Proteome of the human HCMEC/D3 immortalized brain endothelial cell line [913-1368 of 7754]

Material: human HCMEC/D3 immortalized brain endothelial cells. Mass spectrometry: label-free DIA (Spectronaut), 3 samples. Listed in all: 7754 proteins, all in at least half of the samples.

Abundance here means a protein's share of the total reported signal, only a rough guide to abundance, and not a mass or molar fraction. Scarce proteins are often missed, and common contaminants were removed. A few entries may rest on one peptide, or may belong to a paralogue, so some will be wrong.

CEMIP: 0.018%; UCHL3: 0.018%; ATP5ME: 0.017%; GRHPR: 0.017%; ATP5PO: 0.017%; LGALS3: 0.017%; MTA2: 0.017%; TXNL1: 0.017%; PSMD6: 0.017%; GART: 0.017%; GDI1: 0.017%; ARHGDIB: 0.017%; EPS8: 0.017%; CSDE1: 0.017%; BST2: 0.017%; LAP3: 0.017%; PGM2: 0.017%; MOGS: 0.017%; PGAM5: 0.017%; RAB6A: 0.017%; CTBP2: 0.017%; CHMP5: 0.017%; MLEC: 0.017%; EHD2: 0.017%; SART1: 0.017%; MCM3: 0.017%; PAFAH1B1: 0.017%; PALM2AKAP2: 0.017%; SMC4: 0.017%; LSM6: 0.017%.
QKI: 0.017%; BOLA2: 0.017%; SOD2: 0.017%; RTRAF: 0.017%; MRTO4: 0.017%; FADS2: 0.017%; PABPC4: 0.017%; CTSD: 0.017%; ACIN1: 0.017%; ZNF207: 0.017%; EIF2AK2: 0.017%; CAD: 0.017%; UCHL5: 0.017%; EIF1AY: 0.017%; MCM6: 0.017%; TXNDC17: 0.017%; MCM2: 0.017%; EIF3K: 0.016%; HYOU1: 0.016%; SRPRB: 0.016%; ABCF1: 0.016%; SARS1: 0.016%; TUBB3: 0.016%; OSTC: 0.016%; ENG: 0.016%; SNRPA: 0.016%; ADSL: 0.016%; PSMA2: 0.016%; SNRPC: 0.016%; DTYMK: 0.016%.
ASPH: 0.016%; GMPPB: 0.016%; GPS1: 0.016%; ITGA3: 0.016%; PNP: 0.016%; SF3B6: 0.016%; SSR4: 0.016%; ERLIN2: 0.016%; SMS: 0.016%; RECQL: 0.016%; SF3A1: 0.016%; PRMT1: 0.016%; DYNLL1: 0.016%; ARHGAP18: 0.016%; MAPK1: 0.016%; HM13: 0.016%; RUVBL2: 0.016%; RRM1: 0.016%; SRP68: 0.016%; RPL36AL: 0.016%; PICALM: 0.016%; SRSF6: 0.016%; GNAS: 0.016%; USO1: 0.016%; NSUN2: 0.016%; UQCRFS1: 0.016%; OGDH: 0.016%; MAP1LC3B2/MAP1LC3B: 0.016%; DDAH1: 0.016%; MSI2: 0.016%.
DNAJB11: 0.016%; NDUFS3: 0.016%; PUF60: 0.016%; GRB2: 0.016%; FBXO39: 0.016%; UBE2M: 0.016%; PRPF8: 0.016%; HMGCS1: 0.016%; TOMM34: 0.016%; BLMH: 0.016%; HSDL2: 0.016%; GORASP2: 0.016%; ACTL6A: 0.016%; TRA2A: 0.016%; ADAR: 0.016%; PAK2: 0.016%; CCDC50: 0.016%; NUDCD1: 0.016%; SEC61A1: 0.016%; HSD17B12: 0.016%; TWF1: 0.016%; FARSA: 0.015%; DSP: 0.015%; SLC4A1AP: 0.015%; PSMD5: 0.015%; KTN1: 0.015%; PIN1: 0.015%; BAZ1B: 0.015%; PAWR: 0.015%; FNDC3B: 0.015%.
VPS4A: 0.015%; SIPA1: 0.015%; ATXN2L: 0.015%; H1-10: 0.015%; UQCRB: 0.015%; AKR7A2: 0.015%; MCM4: 0.015%; GPX1: 0.015%; NUMA1: 0.015%; TPX2: 0.015%; HMGN1: 0.015%; AP2A1: 0.015%; SEC23A: 0.015%; NOP56: 0.015%; BCAP31: 0.015%; LSS: 0.015%; ANXA7: 0.015%; MGST2: 0.015%; TIMM13: 0.015%; YIF1A: 0.015%; TCEA1: 0.015%; EIF5B: 0.015%; TIMM44: 0.015%; NAPA: 0.015%; MAT2B: 0.015%; GHDC: 0.015%; COPS4: 0.015%; C2CD5: 0.015%; VAPB: 0.015%; PDLIM7: 0.015%.
PGRMC1: 0.015%; EIF3H: 0.015%; LBR: 0.015%; ELOC: 0.015%; UBE2V2: 0.015%; PTPN1: 0.015%; PI4K2A: 0.015%; FLII: 0.015%; SNRPE: 0.015%; SAMHD1: 0.015%; PFDN4: 0.015%; SUCLG2: 0.015%; HSD17B4: 0.015%; NXN: 0.015%; P3H2: 0.015%; ACTB: 0.015%; CNPY2: 0.015%; NMT1: 0.015%; AIMP2: 0.015%; EXOSC7: 0.015%; UFD1: 0.015%; EIF3L: 0.015%; KCTD12: 0.015%; EIF3F: 0.015%; RAB15: 0.015%; DYNC1LI1: 0.015%; SEC11A: 0.015%; BZW1: 0.015%; PTBP2: 0.015%; DNM1: 0.014%.
ARPC5: 0.014%; PGLS: 0.014%; XPO1: 0.014%; EIF5: 0.014%; ARPC5L: 0.014%; NDUFB10: 0.014%; GLRX: 0.014%; CRIP2: 0.014%; PDCD6: 0.014%; GTSE1: 0.014%; MTDH: 0.014%; UBR4: 0.014%; MAP2K1: 0.014%; FHL1: 0.014%; SCRN1: 0.014%; SNAP23: 0.014%; ACO1: 0.014%; MGST3: 0.014%; RPS23: 0.014%; LRRC47: 0.014%; CFL2: 0.014%; COLGALT1: 0.014%; LSM2: 0.014%; NEDD4L: 0.014%; IFI16: 0.014%; TMSB4X: 0.014%; ACSL4: 0.014%; FERMT2: 0.014%; DHFR: 0.014%; ANKRD33B: 0.014%.
PRPF4: 0.014%; ZNF326: 0.014%; ALDH9A1: 0.014%; DYNLL2: 0.014%; DECR1: 0.014%; PRPF40A: 0.014%; SUGT1: 0.014%; DDX10: 0.014%; RGS10: 0.014%; CRK: 0.014%; ERP44: 0.014%; HNRNPUL1: 0.014%; SLIRP: 0.014%; RCN2: 0.014%; HRH1: 0.014%; CNTNAP1: 0.014%; IDI1: 0.014%; RCC2: 0.014%; ECHS1: 0.014%; SUCLG1: 0.014%; RPA3: 0.014%; RAB5B: 0.014%; PRKAR1A: 0.014%; AK1: 0.014%; EIF4E: 0.014%; ANXA4: 0.014%; ME2: 0.014%; CIAPIN1: 0.014%; AARS1: 0.014%; HMGB3: 0.014%.
LACTB: 0.014%; VPS35: 0.014%; ENO2: 0.014%; PFN2: 0.014%; MAGOHB: 0.014%; ADRM1: 0.014%; KARS1: 0.014%; MAN2C1: 0.014%; SEC24C: 0.014%; RSU1: 0.014%; RPLP1: 0.014%; FAF2: 0.014%; PPM1G: 0.014%; DPP3: 0.014%; CYRIB: 0.013%; SMC1A: 0.013%; TMX3: 0.013%; CKAP5: 0.013%; RAB5A: 0.013%; COPS8: 0.013%; ARF4: 0.013%; GBA1: 0.013%; SNAP29: 0.013%; SRSF11: 0.013%; NUBP1: 0.013%; AMFR: 0.013%; SMC2: 0.013%; HEBP2: 0.013%; PSMB7: 0.013%; FAH: 0.013%.
SAR1A: 0.013%; SPCS3: 0.013%; GNPNAT1: 0.013%; NCBP1: 0.013%; BOP1: 0.013%; SSR3: 0.013%; SCFD1: 0.013%; RFC2: 0.013%; SF3B4: 0.013%; SLC25A1: 0.013%; SFXN3: 0.013%; THOP1: 0.013%; TSPAN3: 0.013%; NECAP2: 0.013%; CDC5L: 0.013%; TOMM40: 0.013%; ALDH7A1: 0.013%; FXR1: 0.013%; MYG1: 0.013%; MBOAT7: 0.013%; DPM1: 0.013%; NDUFA10: 0.013%; DHCR7: 0.013%; TCOF1: 0.013%; UBQLN1: 0.013%; HDGFL2: 0.013%; COPS3: 0.013%; IFI44: 0.013%; FKBP2: 0.013%; HEBP1: 0.013%.
ZC3HAV1: 0.013%; OAS1: 0.013%; MCMBP: 0.013%; APOL4: 0.013%; PES1: 0.013%; CPXM1: 0.013%; UROD: 0.013%; HMMR: 0.013%; GNA11: 0.013%; CBR3: 0.013%; RELA: 0.013%; PSMC4: 0.013%; GSS: 0.013%; AGPS: 0.013%; GLRX5: 0.013%; INTS1: 0.013%; MESD: 0.013%; PDHA1: 0.013%; GAR1: 0.013%; RHOG: 0.013%; NSDHL: 0.013%; ATP1B1: 0.013%; PPP1R14B: 0.012%; NDFIP1: 0.012%; EMC1: 0.012%; NDUFB9: 0.012%; SNRNP40: 0.012%; IPO7: 0.012%; PMPCA: 0.012%; SH3KBP1: 0.012%.
UGP2: 0.012%; LTA4H: 0.012%; RPA1: 0.012%; HEXB: 0.012%; CCDC124: 0.012%; RALA: 0.012%; KRT19: 0.012%; NPC2: 0.012%; SON: 0.012%; TRMT112: 0.012%; PLOD1: 0.012%; DDX42: 0.012%; PARVA: 0.012%; PITRM1: 0.012%; SNX6: 0.012%; RBM12: 0.012%; NDUFS1: 0.012%; AP1B1: 0.012%; TMOD3: 0.012%; RAB32: 0.012%; MCM7: 0.012%; CD99: 0.012%; ACADVL: 0.012%; UBXN1: 0.012%; FTSJ3: 0.012%; AIFM1: 0.012%; LIMD1: 0.012%; DNAJC8: 0.012%; DIAPH1: 0.012%; MRPL49: 0.012%.
CPNE3: 0.012%; CHAMP1: 0.012%; FTH1: 0.012%; SMARCA5: 0.012%; SEC61G: 0.012%; AK3: 0.012%; EXOSC3: 0.012%; PFDN5: 0.012%; NDUFB4: 0.012%; STX12: 0.012%; EHD3: 0.012%; SORCS1: 0.012%; ARPP19: 0.012%; ELOB: 0.012%; PLAA: 0.012%; GLOD4: 0.012%; LARP1: 0.012%; PON2: 0.012%; TIA1: 0.012%; HACL1: 0.012%; OSBP: 0.012%; CHLSN: 0.012%; NRBP1: 0.012%; PPP3CA: 0.012%; MT2A: 0.012%; DDRGK1: 0.012%; NAA50: 0.012%; TXNDC9: 0.012%; PACSIN2: 0.012%; NUP205: 0.012%.
TFAM: 0.012%; ALDH2: 0.012%; SCCPDH: 0.012%; ATG3: 0.012%; TMEM209: 0.012%; FLOT1: 0.012%; RBM4: 0.012%; DENR: 0.012%; CHD4: 0.012%; EMG1: 0.012%; MX1: 0.012%; CRKL: 0.012%; ATP5PF: 0.012%; REEP5: 0.012%; ENDOD1: 0.012%; SAFB2: 0.012%; DNM2: 0.012%; BAG6: 0.012%; ALDH18A1: 0.012%; WDR76: 0.012%; GBE1: 0.012%; YIPF5: 0.012%; PAFAH1B2: 0.012%; HNRNPUL2: 0.012%; RFC4: 0.012%; CTSZ: 0.012%; SRRT: 0.012%; UBE2E2: 0.012%; MYBBP1A: 0.012%; TXNRD2: 0.012%.
PPP4C: 0.012%; CERS2: 0.012%; NT5E: 0.012%; RPRD1B: 0.012%; PRPS1: 0.012%; CLINT1: 0.012%; FHL2: 0.011%; UBE2C: 0.011%; RER1: 0.011%; RBM25: 0.011%; UBXN4: 0.011%; KLC2: 0.011%; PRPF6: 0.011%; ANXA3: 0.011%; BCCIP: 0.011%; NOLC1: 0.011%; BCAS2: 0.011%; GALNT2: 0.011%; USP7: 0.011%; MAVS: 0.011%; CUL4B: 0.011%; AP3S1: 0.011%; NCAPD2: 0.011%; MCTS1: 0.011%; SEPTIN8: 0.011%; NEXN: 0.011%; FKBP8: 0.011%; PPP1CB: 0.011%; SRRM1: 0.011%; PALLD: 0.011%.
PLOD3: 0.011%; RIC8A: 0.011%; MTR: 0.011%; LAMTOR5: 0.011%; IPO9: 0.011%; SIN3A: 0.011%.